Tatdn2 TatD DNase domain containing 2, Mus musculus

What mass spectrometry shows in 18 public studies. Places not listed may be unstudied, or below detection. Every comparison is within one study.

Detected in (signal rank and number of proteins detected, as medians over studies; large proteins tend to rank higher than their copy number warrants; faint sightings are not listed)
* cardiomyocytes: #630 of 910 (1 study)
* CGR8 cells: #3100 of 6000 (1 study)
* Th2 cells: #3800 of 7200 (1 study)
* Th17 cells: #3600 of 6000 (1 study)
* ML-1 cells: #4400 of 7000 (1 study)
* IMG microglial cells: #4700 of 7800 (2 studies, 3800 to 5700)
* lymph node T cells: #4600 of 7000 (1 study)
* CD8+ T cells: #4900 of 7800 (2 studies, 4800 to 5100)
* blood progenitor cells: #5100 of 8300 (1 study)
* embryonic fibroblasts: #5300 of 8400 (2 studies, 5300 to 5400)
* hepatoma cells: #5400 of 8600 (1 study)

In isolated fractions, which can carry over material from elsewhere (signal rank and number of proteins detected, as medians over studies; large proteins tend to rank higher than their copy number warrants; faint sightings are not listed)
* embryonic stem cells, chromatin: #1800 of 7900 (1 study)

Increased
* activated vs naive — primary B cells from mouse lymph nodes — 1.6x (n=3)
* LPS and IL-4 (24 h) vs naive — CD19+ B cells sorted from lymph nodes of adult C57BL/6 mice — 1.6x (n=3)
* anti-CD40 + IL-4 (40 h) vs naive — B cells purified from lymph nodes of adult C57BL/6 mice — 1.9x (n=3)
* anti-IgM + anti-CD40 (40 h) vs naive — B cells purified from lymph nodes of adult C57BL/6 mice — 1.8x (n=3)
* anti-IgM + anti-CD40 + IL-4 (40 h) vs naive — B cells purified from lymph nodes of adult C57BL/6 mice — 1.7x (n=3)
* anti-IgM + IL-4 (40 h) vs naive — B cells purified from lymph nodes of adult C57BL/6 mice — 1.9x (n=3)
* CD3/CD28 stimulation for 48 h vs not stimulated, Foxk1 knockout — CD8+ T cells from wild-type mice — 1.5x (n=4)

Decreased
* Myc knockout vs control — splenic follicular B cells from mice, sorted and activated in culture with anti-IgM and IL-4 for 24 h — 1.5x (n=3)

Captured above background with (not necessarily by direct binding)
* FLAG-Eif4a2 isoform 1 pull-down vs empty FLAG vector — anti-FLAG pull-downs from Eif4a2-knockout mouse embryonic stem cells — quantified only in Eif4a2 iso1 (n=3)